Title: Drosophila melanogaster lectin-29Ca (Lectin-29Ca)

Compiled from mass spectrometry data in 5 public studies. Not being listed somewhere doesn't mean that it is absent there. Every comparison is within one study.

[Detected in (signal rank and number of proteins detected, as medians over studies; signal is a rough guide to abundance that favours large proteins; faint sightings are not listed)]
• male accessory gland: #29 of 1500 (1 study)
• female reproductive tract: #81 of 1700 (1 study)
• whole body: #400 of 4300 (2 studies, 280 to 510)
• testis: #1600 of 5700 (1 study)

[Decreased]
• dissected guts of adult male Drosophila melanogaster; P. entomophila infection (6 h) vs uninfected: 3.2-fold (n=5)
• dissected guts of adult male Drosophila melanogaster; P. entomophila infection (16 h) vs uninfected: 4.7-fold (n=5)